== PNPO (Pyridoxine-5'-phosphate oxidase), Sus scrofa ==

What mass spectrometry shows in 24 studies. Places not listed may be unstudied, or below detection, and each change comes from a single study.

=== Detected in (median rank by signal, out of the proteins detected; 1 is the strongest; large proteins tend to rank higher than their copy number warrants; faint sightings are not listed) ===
  fermented sausage (Sus scrofa with Lactococcus lactis): #410 of 1900 (1 study)
  skeletal muscle: #420 of 1900 (2 studies, 380 to 470)
  liver: #610 of 3700 (2 studies)
  skeletal muscle: #280 of 780 (1 study)
  caudate nucleus: #1000 of 5100 (1 study)
  endometrium: #1000 of 5100 (1 study)
  cerebral cortex: #1100 of 4600 (1 study)
  jejunum: #1100 of 3500 (1 study)
  kidney: #1200 of 3300 (1 study)
  vocal fold: #910 of 1600 (1 study)
  stomach fundus: #1100 of 2400 (1 study)
  pancreas: #2100 of 6500 (2 studies, 1500 to 2800)
  pituitary gland: #2200 of 6400 (1 study)
  lung: #2200 of 6100 (1 study)
  IPEC-J2 cells (Sus scrofa with Salmonella enterica): #1300 of 2100 (1 study)
  longissimus dorsi muscle: #2200 of 5100 (1 study)
  heart left ventricle: #1800 of 3500 (1 study)
  lung: #2200 of 4600 (1 study)
  pancreatic ductal organoids: #3500 of 8300 (1 study)
  lung lower lobe: #2200 of 3200 (1 study)
  anterior pituitary cells: #4400 of 6400 (1 study)

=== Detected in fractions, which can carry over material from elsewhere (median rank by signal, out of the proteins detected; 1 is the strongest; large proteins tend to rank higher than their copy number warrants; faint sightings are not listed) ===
  seminal plasma, extracellular vesicles: #500 of 1700 (1 study)

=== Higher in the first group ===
  backfat of Ningxiang barrow pigs | 240 days vs 60 days of age | 1.6× (n=3)
  longissimus dorsi muscle of large-body Lijiang pigs | 6 months vs 0 months old, large-body Lijiang pigs | 9.1× (n=3)
  longissimus dorsi muscle of small-body Lijiang pigs | 6 months vs 0 months old, small-body Lijiang pigs | 19× (n=3)

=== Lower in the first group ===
  skeletal muscle (tibialis cranialis) of 3.5-month-old pigs | Duchenne muscular dystrophy model (DMD exon 52 deletion) vs wild type | 2.8× (n=3)